# Streptavidin capture of biotinylated nuclear proteins from mouse embryonic stem cells after light-targeted TurboID labelling of transcriptional condensates

Light-induced targeting of endogenous condensates uses a fragment of the BRD4 disordered region as a zip code that carries an optogenetic partner (sspB) into transcriptional condensates. Under blue light, iLID binds sspB and brings a SunTag-tethered TurboID biotin ligase into these condensates, where it biotinylates nearby proteins. Mouse embryonic stem cells under the full labelling condition (induced constructs, extra biotin and blue light) gave nuclear extracts that were captured on free streptavidin beads or on beads pre-saturated with biotin, so proteins that bind only the free beads are the biotinylated ones.

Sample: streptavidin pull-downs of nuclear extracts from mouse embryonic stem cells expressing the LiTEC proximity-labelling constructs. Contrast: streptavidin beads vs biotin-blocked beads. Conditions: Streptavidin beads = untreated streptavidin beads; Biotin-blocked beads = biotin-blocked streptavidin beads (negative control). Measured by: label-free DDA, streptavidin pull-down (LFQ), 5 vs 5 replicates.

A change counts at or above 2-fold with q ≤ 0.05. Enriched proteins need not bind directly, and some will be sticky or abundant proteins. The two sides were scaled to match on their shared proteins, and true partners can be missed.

Of 1135 proteins tested, 4 were enriched.

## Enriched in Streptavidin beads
Protein NPAT (Npat): 15-fold, 5/5 agree; Cyclin-T2 (Ccnt2): 11-fold, 5/5 agree; Cyclin-T1 (Ccnt1): 11-fold, 5/5 agree; Lymphocyte-specific helicase (Hells): 5.9-fold, 5/5 agree.

Cyclin T1 and cyclin T2, the alternative cyclin partners of CDK9 in the P-TEFb elongation complex that BRD4 recruits to promoters, are among the biotinylated proteins, together with the histone-gene coactivator NPAT and the chromatin remodeller HELLS. Against blocked beads, this shows only that a protein was biotinylated; it does not by itself separate labelling inside condensates from labelling elsewhere in the nucleus.